Macaca fascicularis MTOR associated protein, eak-7 homolog (MEAK7) [A0A2K5WEG9]

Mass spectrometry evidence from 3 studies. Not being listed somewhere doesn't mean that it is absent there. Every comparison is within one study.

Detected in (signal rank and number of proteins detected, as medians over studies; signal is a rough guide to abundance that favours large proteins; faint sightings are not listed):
- spinal cord [rank 1200 of 5200 (1 study)]
- cerebral cortex [rank 2100 of 5300 (1 study)]
- liver [rank 2800 of 4300 (1 study)]

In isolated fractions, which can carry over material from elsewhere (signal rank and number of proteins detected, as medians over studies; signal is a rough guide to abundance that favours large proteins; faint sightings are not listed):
- cerebral cortex, synaptosomes [rank 1900 of 7900 (1 study)]